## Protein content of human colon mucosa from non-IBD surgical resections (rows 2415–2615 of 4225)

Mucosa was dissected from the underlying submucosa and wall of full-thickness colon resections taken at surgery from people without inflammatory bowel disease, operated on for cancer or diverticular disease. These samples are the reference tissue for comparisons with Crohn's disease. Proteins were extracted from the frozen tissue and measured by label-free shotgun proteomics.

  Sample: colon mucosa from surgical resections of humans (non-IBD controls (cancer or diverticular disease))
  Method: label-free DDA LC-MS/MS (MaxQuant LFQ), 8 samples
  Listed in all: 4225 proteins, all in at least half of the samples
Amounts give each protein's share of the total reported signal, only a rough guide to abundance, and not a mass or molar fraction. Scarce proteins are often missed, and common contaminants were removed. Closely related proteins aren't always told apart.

  GCNT3 – Beta-1,3-galactosyl-O-glycosyl-glycoprotein beta-1,6-N-acetylglucosaminyltransferase 3; 24 ppm
  HTRA2 – Serine protease HTRA2, mitochondrial; 24 ppm, found in 7 of 8
  CLIC2 – Chloride intracellular channel protein 2; 24 ppm
  QTRT1 – Queuine tRNA-ribosyltransferase catalytic subunit 1; 24 ppm
  DDX23 – Probable ATP-dependent RNA helicase DDX23; 24 ppm
  SON – Protein SON; 24 ppm
  SAR1B – Small COPII coat GTPase SAR1B; 24 ppm, found in 7 of 8
  THOP1 – Thimet oligopeptidase; 24 ppm
  OPTN – Optineurin; 24 ppm
  CUL5 – Cullin-5; 24 ppm
  DOP1B – Protein DOP1B; 24 ppm
  ENSP00000306106; 24 ppm
  POLR2C – DNA-directed RNA polymerase II subunit RPB3; 24 ppm
  ENSP00000475496; 24 ppm, found in 6 of 8
  OCIAD1 – OCIA domain-containing protein 1; 24 ppm
  PRKCA – Protein kinase C alpha type; 24 ppm
  GIT2 – ARF GTPase-activating protein GIT2; 24 ppm
  KIAA1217 – Sickle tail protein homolog; 24 ppm
  NDUFV3 – NADH dehydrogenase [ubiquinone] flavoprotein 3, mitochondrial; 24 ppm
  ACOT7 – Cytosolic acyl coenzyme A thioester hydrolase; 24 ppm
  ARSA – Arylsulfatase A; 24 ppm
  LCN2 – Neutrophil gelatinase-associated lipocalin; 24 ppm
  UBE2Z – Ubiquitin-conjugating enzyme E2 Z; 24 ppm
  PPP6C – Serine/threonine-protein phosphatase 6 catalytic subunit; 24 ppm
  B4GALNT2 – Beta-1,4 N-acetylgalactosaminyltransferase 2; 24 ppm, found in 6 of 8
  VPS4A – Vacuolar protein sorting-associated protein 4A; 24 ppm
  PROS1 – Vitamin K-dependent protein S; 24 ppm
  GIPC2 – PDZ domain-containing protein GIPC2; 24 ppm
  GATM – Glycine amidinotransferase, mitochondrial; 24 ppm
  FXR1 – RNA-binding protein FXR1; 24 ppm
  DDX39A – ATP-dependent RNA helicase DDX39A; 24 ppm
  ADPGK – ADP-dependent glucokinase; 24 ppm
  EFL1 – Elongation factor-like GTPase 1; 24 ppm
  SMARCE1 – SWI/SNF-related matrix-associated actin-dependent regulator of chromatin subfamily E member 1; 24 ppm
  PCNP – PEST proteolytic signal-containing nuclear protein; 24 ppm
  WDR44 – WD repeat-containing protein 44; 24 ppm
  APOL2 – Apolipoprotein L2; 23 ppm
  AP1S1 – AP-1 complex subunit sigma-1A; 23 ppm
  LNPK – Endoplasmic reticulum junction formation protein lunapark; 23 ppm
  CDK5 – Cyclin-dependent kinase 5; 23 ppm
  TAF15 – TATA-binding protein-associated factor 2N; 23 ppm
  NT5C3A – Cytosolic 5'-nucleotidase 3A; 23 ppm
  GRN – Progranulin; 23 ppm
  WBP2 – WW domain-binding protein 2; 23 ppm
  MAPK13 – Mitogen-activated protein kinase 13; 23 ppm
  RABGGTA – Geranylgeranyl transferase type-2 subunit alpha; 23 ppm
  RIDA – 2-iminobutanoate/2-iminopropanoate deaminase; 23 ppm
  ARID1A – AT-rich interactive domain-containing protein 1A; 23 ppm
  CD48 – CD48 antigen; 23 ppm
  GSDMD – Gasdermin-D; 23 ppm
  RMDN1 – Regulator of microtubule dynamics protein 1; 23 ppm
  GPHN – Gephyrin; 23 ppm
  SNCA – Alpha-synuclein; 23 ppm
  LAMA2 – Laminin subunit alpha-2; 23 ppm, found in 7 of 8
  GOLM2 – Protein GOLM2; 23 ppm
  TAOK3 – Serine/threonine-protein kinase TAO3; 23 ppm
  PCYT2 – Ethanolamine-phosphate cytidylyltransferase; 23 ppm
  DPM3 – Dolichol-phosphate mannosyltransferase subunit 3; 23 ppm
  USP10 – Ubiquitin carboxyl-terminal hydrolase 10; 23 ppm
  SLC44A2 – Choline transporter-like protein 2; 23 ppm
  SUOX – Sulfite oxidase, mitochondrial; 23 ppm
  PDS5B – Sister chromatid cohesion protein PDS5 homolog B; 23 ppm
  GNG5 – Guanine nucleotide-binding protein G(I)/G(S)/G(O) subunit gamma-5; 23 ppm, found in 6 of 8
  GOLGA5 – Golgin subfamily A member 5; 23 ppm
  TSPAN13 – Tetraspanin-13; 23 ppm
  ATOX1 – Copper transport protein ATOX1; 23 ppm
  AAMDC – Mth938 domain-containing protein; 23 ppm, found in 6 of 8
  EPS8 – Epidermal growth factor receptor kinase substrate 8; 23 ppm
  MFAP5 – Microfibrillar-associated protein 5; 23 ppm, found in 6 of 8
  SYNJ2BP – Synaptojanin-2-binding protein; 23 ppm, found in 7 of 8
  AP3M1 – AP-3 complex subunit mu-1; 23 ppm
  SCYL2 – SCY1-like protein 2; 23 ppm, found in 7 of 8
  RALA – Ras-related protein Ral-A; 23 ppm
  SLC27A2 – Long-chain fatty acid transport protein 2; 23 ppm
  EHBP1L1 – EH domain-binding protein 1-like protein 1; 23 ppm
  WDR82 – WD repeat-containing protein 82; 23 ppm
  ENSP00000462407; 23 ppm
  CD55 – Complement decay-accelerating factor; 23 ppm
  MRPS2 – Small ribosomal subunit protein uS2m; 23 ppm
  DERA – Deoxyribose-phosphate aldolase; 23 ppm
  TCEA3 – Transcription elongation factor A protein 3; 23 ppm
  NAA10 – N-alpha-acetyltransferase 10; 23 ppm
  ACBD5 – Acyl-CoA-binding domain-containing protein 5; 23 ppm
  GUK1 – Guanylate kinase; 23 ppm
  ERC1 – ELKS/Rab6-interacting/CAST family member 1; 23 ppm
  NUDCD2 – NudC domain-containing protein 2; 23 ppm
  HINT3 – Adenosine 5'-monophosphoramidase HINT3; 23 ppm
  EPB42 – Protein 4.2; 23 ppm
  ARL1 – ADP-ribosylation factor-like protein 1; 23 ppm
  FKBP8 – Peptidyl-prolyl cis-trans isomerase FKBP8; 22 ppm
  ABRACL – Costars family protein ABRACL; 22 ppm, found in 6 of 8
  ABRAXAS2 – BRISC complex subunit Abraxas 2; 22 ppm
  RAB8B – Ras-related protein Rab-8B; 22 ppm
  DAB2 – Disabled homolog 2; 22 ppm
  NIF3L1 – NIF3-like protein 1; 22 ppm
  LY75 – Lymphocyte antigen 75; 22 ppm
  LUC7L3 – Luc7-like protein 3; 22 ppm
  PLA2G2A – Phospholipase A2, membrane associated; 22 ppm, found in 7 of 8
  SRRM1 – Serine/arginine repetitive matrix protein 1; 22 ppm, found in 6 of 8
  TOMM40 – Mitochondrial import receptor subunit TOM40 homolog; 22 ppm
  ENSP00000454624; 22 ppm
  CAMK1D – Calcium/calmodulin-dependent protein kinase type 1D; 22 ppm
  MPC2 – Mitochondrial pyruvate carrier 2; 22 ppm, found in 7 of 8
  MTX2 – Metaxin-2; 22 ppm
  LACTB2 – Endoribonuclease LACTB2; 22 ppm
  NUP50 – Nuclear pore complex protein Nup50; 22 ppm
  IGKV3D-15/IGKV3-15 – Immunoglobulin kappa variable 3D-15; 22 ppm, found in 4 of 8
  TRIP11 – Thyroid receptor-interacting protein 11; 22 ppm
  MACROD1 – ADP-ribose glycohydrolase MACROD1; 22 ppm
  KPNA3 – Importin subunit alpha-4; 22 ppm
  DDI2 – Protein DDI1 homolog 2; 22 ppm
  STK10 – Serine/threonine-protein kinase 10; 22 ppm
  PDE4D – 3',5'-cyclic-AMP phosphodiesterase 4D; 22 ppm, found in 6 of 8
  MRPS31 – Small ribosomal subunit protein mS31; 22 ppm
  SF3A2 – Splicing factor 3A subunit 2; 22 ppm, found in 7 of 8
  TXNRD2 – Thioredoxin reductase 2, mitochondrial; 22 ppm
  FCHO2 – F-BAR domain only protein 2; 22 ppm
  RAP2B – Ras-related protein Rap-2b; 22 ppm
  AHCYL1 – S-adenosylhomocysteine hydrolase-like protein 1; 22 ppm
  TIAL1 – Nucleolysin TIAR; 22 ppm, found in 6 of 8
  GOLPH3 – Golgi phosphoprotein 3; 22 ppm
  SMARCA2 – SWI/SNF-related matrix-associated actin-dependent regulator of chromatin subfamily A member 2; 22 ppm
  MPI – Mannose-6-phosphate isomerase; 22 ppm, found in 7 of 8
  PTK2B – Protein-tyrosine kinase 2-beta; 22 ppm
  SLC16A3 – Monocarboxylate transporter 4; 22 ppm, found in 7 of 8
  GRIPAP1 – GRIP1-associated protein 1; 22 ppm
  HID1 – Protein HID1; 22 ppm
  BRK1 – Protein BRICK1; 22 ppm
  CCS – Copper chaperone for superoxide dismutase; 22 ppm
  CSTF2 – Cleavage stimulation factor subunit 2; 21 ppm
  LUZP1 – Leucine zipper protein 1; 21 ppm
  NOLC1 – Nucleolar and coiled-body phosphoprotein 1; 21 ppm, found in 7 of 8
  CFHR1 – Complement factor H-related protein 1; 21 ppm
  ACE – Angiotensin-converting enzyme; 21 ppm
  PPP4R2 – Serine/threonine-protein phosphatase 4 regulatory subunit 2; 21 ppm
  ALCAM – CD166 antigen; 21 ppm
  MAN1A1 – Mannosyl-oligosaccharide 1,2-alpha-mannosidase IA; 21 ppm
  SF3B5 – Splicing factor 3B subunit 5; 21 ppm, found in 7 of 8
  SLC67A1 – Solute carrier family 67 member A1; 21 ppm
  NCBP1 – Nuclear cap-binding protein subunit 1; 21 ppm
  GNAI1 – Guanine nucleotide-binding protein G(i) subunit alpha-1; 21 ppm, found in 7 of 8
  RBM3 – RNA-binding protein 3; 21 ppm, found in 7 of 8
  MRPL58 – Large ribosomal subunit protein mL62; 21 ppm
  SIRPA/SIRPB1 – Tyrosine-protein phosphatase non-receptor type substrate 1; 21 ppm
  RPA2 – Replication protein A 32 kDa subunit; 21 ppm, found in 6 of 8
  TERF2IP – Telomeric repeat-binding factor 2-interacting protein 1; 21 ppm
  ARL3 – ADP-ribosylation factor-like protein 3; 21 ppm
  TEX264 – Testis-expressed protein 264; 21 ppm
  ENSP00000403458; 21 ppm, found in 6 of 8
  NAT10 – RNA cytidine acetyltransferase; 21 ppm
  NDUFB5 – NADH dehydrogenase [ubiquinone] 1 beta subcomplex subunit 5, mitochondrial; 21 ppm, found in 6 of 8
  NDUFS7 – NADH dehydrogenase [ubiquinone] iron-sulfur protein 7, mitochondrial; 21 ppm, found in 7 of 8
  EVL – Ena/VASP-like protein; 21 ppm
  MICAL1 – [F-actin]-monooxygenase MICAL1; 21 ppm
  MFN2 – Mitofusin-2; 21 ppm
  NEU1 – Sialidase-1; 21 ppm, found in 7 of 8
  NUP214 – Nuclear pore complex protein Nup214; 21 ppm
  SEC24A – Protein transport protein Sec24A; 21 ppm
  CLPP – ATP-dependent Clp protease proteolytic subunit, mitochondrial; 21 ppm
  FABP3 – Fatty acid-binding protein, heart; 21 ppm, found in 7 of 8
  STAU1 – Double-stranded RNA-binding protein Staufen homolog 1; 21 ppm
  PCDH1 – Protocadherin-1; 21 ppm, found in 7 of 8
  SLC35A1 – CMP-sialic acid transporter; 21 ppm
  CD5L – CD5 antigen-like; 21 ppm
  PRPF4 – U4/U6 small nuclear ribonucleoprotein Prp4; 21 ppm
  WDR5 – WD repeat-containing protein 5; 21 ppm
  IFI35 – Interferon-induced 35 kDa protein; 21 ppm
  PDK3 – [Pyruvate dehydrogenase (acetyl-transferring)] kinase isozyme 3, mitochondrial; 21 ppm
  MIEN1 – Migration and invasion enhancer 1; 21 ppm
  ITIH3 – Inter-alpha-trypsin inhibitor heavy chain H3; 21 ppm
  BLMH – Bleomycin hydrolase; 20 ppm
  MAPK14 – Mitogen-activated protein kinase 14; 20 ppm
  ENSP00000446292; 20 ppm, found in 6 of 8
  UBLCP1 – Ubiquitin-like domain-containing CTD phosphatase 1; 20 ppm
  ALG5 – Dolichyl-phosphate beta-glucosyltransferase; 20 ppm, found in 7 of 8
  NID2 – Nidogen-2; 20 ppm
  IGBP1 – Immunoglobulin-binding protein 1; 20 ppm
  MCTS1 – Malignant T-cell-amplified sequence 1; 20 ppm
  PRKACA – cAMP-dependent protein kinase catalytic subunit alpha; 20 ppm
  DTX3L – E3 ubiquitin-protein ligase DTX3L; 20 ppm
  CEACAM1 – Cell adhesion molecule CEACAM1; 20 ppm
  IGLV3-25/IGLV3-27 – Immunoglobulin lambda variable 3-25; 20 ppm
  NDUFB8 – NADH dehydrogenase [ubiquinone] 1 beta subcomplex subunit 8, mitochondrial; 20 ppm
  LAMTOR2 – Ragulator complex protein LAMTOR2; 20 ppm, found in 7 of 8
  GMFG – Glia maturation factor gamma; 20 ppm
  ACAP2 – Arf-GAP with coiled-coil, ANK repeat and PH domain-containing protein 2; 20 ppm
  HLA-DQA1 – HLA class II histocompatibility antigen, DQ alpha 1 chain; 20 ppm, found in 6 of 8
  IGKV1-5 – Immunoglobulin kappa variable 1-5; 20 ppm, found in 4 of 8
  CADM3 – Cell adhesion molecule 3; 20 ppm
  NDUFAF2 – NADH dehydrogenase [ubiquinone] 1 alpha subcomplex assembly factor 2; 20 ppm
  KYAT3 – Kynurenine--oxoglutarate transaminase 3; 20 ppm
  CHMP3 – Charged multivesicular body protein 3; 20 ppm
  SSH3 – Protein phosphatase Slingshot homolog 3; 20 ppm
  CYP27A1 – Sterol 26-hydroxylase, mitochondrial; 20 ppm
  PEX11B – Peroxisomal membrane protein 11B; 20 ppm
  CLPX – ATP-dependent clpX-like chaperone, mitochondrial; 20 ppm
  PIGT – GPI-anchor transamidase component PIGT; 20 ppm
  ENSP00000389934; 20 ppm
  HERC4 – Probable E3 ubiquitin-protein ligase HERC4; 20 ppm
  ARFGAP2 – ADP-ribosylation factor GTPase-activating protein 2; 20 ppm
  CLIC6 – Chloride intracellular channel protein 6; 20 ppm